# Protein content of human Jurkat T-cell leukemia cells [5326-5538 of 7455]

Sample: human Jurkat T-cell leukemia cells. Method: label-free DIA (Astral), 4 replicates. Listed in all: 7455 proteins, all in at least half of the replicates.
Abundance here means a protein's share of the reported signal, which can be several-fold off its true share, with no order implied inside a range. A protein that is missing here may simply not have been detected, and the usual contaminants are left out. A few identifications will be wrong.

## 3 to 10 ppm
Lysosomal acid phosphatase (ACP2); Beta-actin-like protein 2 (ACTBL2); Actin-related protein 5 (ACTR5); Adenylate cyclase type 7 (ADCY7); 5-aminolevulinate synthase, non-specific, mitochondrial (ALAS1); Dol-P-Glc:Glc(2)Man(9)GlcNAc(2)-PP-Dol alpha-1,2-glucosyltransferase (ALG10/ALG10B); Alpha-ketoglutarate-dependent dioxygenase alkB homolog 7, mitochondrial (ALKBH7); Ankyrin repeat domain-containing protein 11 (ANKRD11); Ankyrin repeat domain-containing protein 16 (ANKRD16); Ankyrin repeat domain-containing protein 39 (ANKRD39).
Ankyrin repeat domain-containing protein 40 (ANKRD40); Ankyrin repeat and SAM domain-containing protein 1A (ANKS1A); Rho GTPase-activating protein 9 (ARHGAP9); ARL14 effector protein (ARL14EP); Arf-GAP with SH3 domain, ANK repeat and PH domain-containing protein 1 (ASAP1); Argininosuccinate lyase (ASL); ATPase family AAA domain-containing protein 5 (ATAD5); Cyclic AMP-dependent transcription factor ATF-6 alpha (ATF6); Autophagy-related protein 2 homolog B (ATG2B); Atlastin-2 (ATL2).
Phospholipid-transporting ATPase IG (ATP11C); BCAS3 microtubule associated cell migration factor (BCAS3); BCL11 transcription factor A (BCL11A); Bridge-like lipid transfer protein family member 2 (BLTP2); Bridge-like lipid transfer protein family member 3A (BLTP3A); Protein BTG3 (BTG3); Guanine nucleotide exchange factor C9orf72 (C9orf72); Calpastatin (CAST); Coiled-coil domain-containing protein 127 (CCDC127); Cyclin-T2 (CCNT2).
CDK5 regulatory subunit-associated protein 2 (CDK5RAP2); Centromere protein I (CENPI); Centrosomal protein of 128 kDa (CEP128); Coiled-coil-helix-coiled-coil-helix domain-containing protein 7 (CHCHD7); Corepressor interacting with RBPJ 1 (CIR1); Calmin (CLMN); COMM domain-containing protein 7 (COMMD7); Coronin-2A (CORO2A); Cytochrome c oxidase assembly protein COX18, mitochondrial (COX18); Protein cereblon (CRBN).
Peroxisomal carnitine O-octanoyltransferase (CROT); CREB-regulated transcription coactivator 2 (CRTC2); Casein kinase I isoform gamma-1 (CSNK1G1); Cystatin-F (CST7); CBP80/20-dependent translation initiation factor (CTIF); Catenin beta-1 (CTNNB1); CXXC-type zinc finger protein 1 (CXXC1); Plasma membrane ascorbate-dependent reductase CYBRD1 (CYBRD1); DDB1- and CUL4-associated factor 15 (DCAF15); DDB1- and CUL4-associated factor 4 (DCAF4).
mRNA-decapping enzyme 1B (DCP1B); ATP-dependent DNA helicase DDX11 (DDX11/DDX11L8); Peroxisomal 2,4-dienoyl-CoA reductase [(3E)-enoyl-CoA-producing] (DECR2); DENN domain-containing protein 4C (DENND4C); 2-oxoadipate dehydrogenase complex component E1 (DHTKD1); ATP synthase subunit s, mitochondrial (DMAC2L); Protein DPCD (DPCD); Probable E3 ubiquitin-protein ligase DTX2 (DTX2); Protein-lysine N-methyltransferase EEF2KMT (EEF2KMT); ELMO domain-containing protein 2 (ELMOD2).
BRCA2-interacting transcriptional repressor EMSY (EMSY); 40-kDa huntingtin-associated protein (F8A1); Protein FAM168A (FAM168A); Protein FAM76B (FAM76B); Protein FAM83D (FAM83D); F-box/LRR-repeat protein 3 (FBXL3); F-box only protein 30 (FBXO30); Peptidyl-prolyl cis-trans isomerase FKBP7 (FKBP7); FK506-binding protein-like (FKBPL); Folliculin (FLCN).
FUN14 domain-containing protein 1 (FUNDC1); Glycerophosphodiester phosphodiesterase 1 (GDE1); GH3 domain-containing protein (GHDC); Glycerol-3-phosphate acyltransferase 3 (GPAT3); Putative GTP-binding protein 6 (GTPBP6); HMG domain-containing protein 4 (HMGXB4); Interferon-induced helicase C domain-containing protein 1 (IFIH1); Inositol monophosphatase 2 (IMPA2); Type II inositol 1,4,5-trisphosphate 5-phosphatase (INPP5B); KICSTOR complex protein ITFG2 (ITFG2).
Inositol 1,4,5-trisphosphate receptor-interacting protein (ITPRIP); Intersectin-1 (ITSN1); Tyrosine-protein kinase JAK1 (JAK1); Probable JmjC domain-containing histone demethylation protein 2C (JMJD1C); KN motif and ankyrin repeat domain-containing protein 2 (KANK2); Histone acetyltransferase KAT5 (KAT5); Kelch repeat and BTB domain-containing protein 4 (KBTBD4); Lysine-specific histone demethylase 2 (KDM1B); Lysine-specific demethylase 5A (KDM5A); Kelch-like protein 18 (KLHL18).
LIX1-like protein (LIX1L); Phosphatidate phosphatase LPIN1 (LPIN1); Leucine-rich repeat-containing protein 7 (LRRC7); Latexin (LXN); Mitotic spindle assembly checkpoint protein MAD2B (MAD2L2); E3 ubiquitin-protein ligase MARCHF7 (MARCHF7); Acyl-coenzyme A thioesterase MBLAC2 (MBLAC2); Muscleblind-like protein 3 (MBNL3); MTOR-associated protein MEAK7 (MEAK7); Uroporphyrinogen-III synthase (Mgu).
Mitochondrial dynamics protein MIEF1 (MIEF1); Protein MIS12 homolog (MIS12); Cytochrome b (MT-CYB); Transcription termination factor 4, mitochondrial (MTERF4); Myotubularin-related protein 11 (MTMR11); N-alpha-acetyltransferase 20 (NAA20); Alpha-N-acetylgalactosaminidase (NAGA); N-acetylglucosamine-1-phosphodiester alpha-N-acetylglucosaminidase (NAGPA); Protein NCBP2AS2 (NCBP2AS2); Nuclear receptor coactivator 7 (NCOA7).
Necdin (NDN); NADH dehydrogenase [ubiquinone] 1 alpha subcomplex subunit 11 (NDUFA11); Arginine-hydroxylase NDUFAF5, mitochondrial (NDUFAF5); NADH dehydrogenase [ubiquinone] 1 beta subcomplex subunit 8, mitochondrial (NDUFB8); E3 ubiquitin-protein ligase NEDD4-like (NEDD4L); Nuclear factor related to kappa-B-binding protein (NFRKB); Uncharacterized protein NKAPD1 (NKAPD1); Nucleoside diphosphate kinase, mitochondrial (NME4); Protein N-terminal asparagine amidohydrolase (NTAN1); Numb-like protein (NUMBL).
2-oxoglutarate and iron-dependent oxygenase domain-containing protein 3 (OGFOD3); Metalloendopeptidase OMA1, mitochondrial (OMA1); PAN2-PAN3 deadenylation complex subunit PAN3 (PAN3); Pannexin-1 (PANX1); Pterin-4-alpha-carbinolamine dehydratase 2 (PCBD2); Programmed cell death protein 2 (PDCD2); E3 ubiquitin-protein ligase pellino homolog 2 (PELI2); Protein PET100 homolog, mitochondrial (PET100); Prefoldin subunit 1 (PFDN1); Phosphatase and actin regulator 4 (PHACTR4).
Phosphorylase b kinase regulatory subunit alpha, liver isoform (PHKA2); Phosphatidylinositol 4-kinase alpha (PI4KA); Phosphatidylinositol 4,5-bisphosphate 3-kinase catalytic subunit beta isoform (PIK3CB); Protein PIMREG (PIMREG); E3 ubiquitin-protein ligase Praja-2 (PJA2); Serine/threonine-protein kinase N2 (PKN2); Multifunctional procollagen lysine hydroxylase and glycosyltransferase LH3 (PLOD3); Phosphopantothenoylcysteine decarboxylase (PPCDC); Protein phosphatase 1 regulatory subunit 12C (PPP1R12C); PR domain zinc finger protein 10 (PRDM10).
Protein arginine N-methyltransferase 6 (PRMT6); PH and SEC7 domain-containing protein 4 (PSD4); Protein tyrosine phosphatase type IVA 1 (PTP4A1); Receptor-type tyrosine-protein phosphatase epsilon (PTPRE); Receptor-type tyrosine-protein phosphatase F (PTPRF); R3H domain-containing protein 1 (R3HDM1); Cell cycle checkpoint control protein RAD9A (RAD9A); Ribokinase (RBKS); Rho-related GTP-binding protein RhoF (RHOF); RecQ-mediated genome instability protein 1 (RMI1).
E3 ubiquitin-protein ligase RNF169 (RNF169); E3 ubiquitin-protein ligase NRDP1 (RNF41); Ribosomal protein S6 kinase alpha-4 (RPS6KA4); RING finger and SPRY domain-containing protein 1 (RSPRY1); Reticulon-4 (RTN4); SAC3 domain-containing protein 1 (SAC3D1); Sacsin (SACS); Sterol regulatory element-binding protein cleavage-activating protein (SCAP); Septin-5 (SEPTIN5); Serpin B6 (SERPINB6).
Vesicle transport protein SFT2C (SFT2D3); Sideroflexin-2 (SFXN2); Paired amphipathic helix protein Sin3b (SIN3B); Spindle and kinetochore-associated protein 3 (SKA3); Solute carrier family 12 member 4 (SLC12A4); Solute carrier family 25 member 16 (SLC25A16); Long-chain fatty acid transport protein 5 (SLC27A5); Proton-coupled zinc antiporter SLC30A1 (SLC30A1); Proton-coupled zinc antiporter SLC30A5 (SLC30A5); Acetyl-coenzyme A transporter 1 (SLC33A1).
Sarcolemmal membrane-associated protein (SLMAP); Smoothelin (SMTN); snRNA-activating protein complex subunit 3 (SNAPC3); Nuclear body protein SP140-like protein (SP140L); C-Jun-amino-terminal kinase-interacting protein 4 (SPAG9); Protein Spindly (SPDL1); Spindle and centriole-associated protein 1 (SPICE1); Serine racemase (SRR); StAR-related lipid transfer protein 7, mitochondrial (STARD7); Signal transducer and activator of transcription 5B (STAT5B).
Stimulator of interferon genes protein (STING1); Stathmin-3 (STMN3); Syntaxin-3 (STX3); Synaptotagmin-like protein 1 (SYTL1); Protein TASOR 2 (TASOR2); TBC1 domain family member 1 (TBC1D1); Transcription elongation factor A protein-like 4 (TCEAL4); Transmembrane 7 superfamily member 3 (TM7SF3); Tumor necrosis factor receptor superfamily member 8 (TNFRSF8); Tumor protein p63-regulated gene 1-like protein (TPRG1L).
Three-prime repair exonuclease 1 (TREX1); tRNA dimethylallyltransferase (TRIT1); tRNA:m(4)X modification enzyme TRM13 homolog (TRMT13); tRNA 2'-phosphotransferase 1 (TRPT1); TSC22 domain family protein 4 (TSC22D4); Tetratricopeptide repeat protein 39C (TTC39C); S-adenosyl-L-methionine-dependent tRNA 4-demethylwyosine synthase TYW1 (TYW1); E3 ubiquitin-protein ligase UBR3 (UBR3); Vascular endothelial zinc finger 1 (VEZF1); Vacuolar ATPase assembly protein VMA22 (VMA22).
WD repeat-containing protein 17 (WDR17); DNA repair protein complementing XP-A cells (XPA); Carbohydrate deacetylase (YDJC); Transcription factor YY2 (YY2); Zinc finger BED domain-containing protein 4 (ZBED4); Zinc finger CCHC domain-containing protein 17 (ZCCHC17); rRNA N(6)-adenosine-methyltransferase ZCCHC4 (ZCCHC4); Zinc finger CCHC domain-containing protein 7 (ZCCHC7); Zinc fingers and homeoboxes protein 2 (ZHX2); Zinc finger protein with KRAB and SCAN domains 1 (ZKSCAN1).
Zinc finger protein 280C (ZNF280C); Zinc finger protein 316 (ZNF316); E3 SUMO-protein ligase ZNF451 (ZNF451).